Bacillus subtilis ligA (DNA ligase)

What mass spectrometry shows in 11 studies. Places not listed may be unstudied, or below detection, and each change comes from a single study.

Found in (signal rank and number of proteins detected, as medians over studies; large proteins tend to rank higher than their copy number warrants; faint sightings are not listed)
spores and germinating cells: no. 140 of 1500 (1 study)
spores: no. 230 of 1500 (2 studies, 170 to 290)
cultured cells: no. 490 of 1700 (7 studies, 230 to 990)
pellicle biofilm: no. 720 of 2500 (1 study)

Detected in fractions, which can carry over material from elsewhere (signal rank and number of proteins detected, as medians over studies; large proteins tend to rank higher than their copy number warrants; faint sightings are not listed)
cultured cells, soluble fraction: no. 480 of 1700 (1 study)

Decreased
pellicle biofilm of Bacillus subtilis NCIB 3610; 20 h vs 8 h of biofilm growth: 1.6× (n=3)
pellicle biofilm of Bacillus subtilis NCIB 3610; 32 h vs 8 h of biofilm growth: 1.6× (n=3)